**Vaccinia virus OPG109 – RNA polymerase-associated transcription-specificity factor RAP94 [P68438]**

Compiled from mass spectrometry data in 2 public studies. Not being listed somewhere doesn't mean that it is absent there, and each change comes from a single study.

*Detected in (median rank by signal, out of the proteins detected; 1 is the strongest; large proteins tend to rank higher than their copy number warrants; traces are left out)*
* HFFF-TERT fibroblasts (Homo sapiens with Vaccinia virus): #560 of 7200 (1 study)

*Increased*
* vaccinia virus 4 h vs 18 h mock [human HFFF-TERT fibroblasts]: 1.5x (n=3)
* vaccinia virus 6 h vs 18 h mock [human HFFF-TERT fibroblasts]: 3.3x (n=3)
* vaccinia virus 8 h vs 18 h mock [human HFFF-TERT fibroblasts]: 8.4x (n=3)
* vaccinia virus 12 h vs 18 h mock [human HFFF-TERT fibroblasts]: 20x (n=3); this study has 2 more such comparisons
* vvDD-IL15 vaccinia virus infection vs mock [human PANC-1 pancreatic carcinoma cells]: 4.6x (n=4)
* vvDD-IL2 vaccinia virus infection vs mock [human PANC-1 pancreatic carcinoma cells]: 3.8x (n=4)

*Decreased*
* MG132 (from 2 h after infection) vs no MG132, in vaccinia virus infection at 12 h [human HFFF-TERT fibroblasts]: 3x (n=3)

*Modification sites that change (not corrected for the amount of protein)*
* S152 phosphorylation (P68438): vvDD-IL2 vaccinia virus infection vs mock [human PANC-1 pancreatic carcinoma cells]: 2.3x higher (n=4)
* Y174 phosphorylation (P68438): vvDD-IL2 vaccinia virus infection vs mock [human PANC-1 pancreatic carcinoma cells]: 1.6x lower (n=4)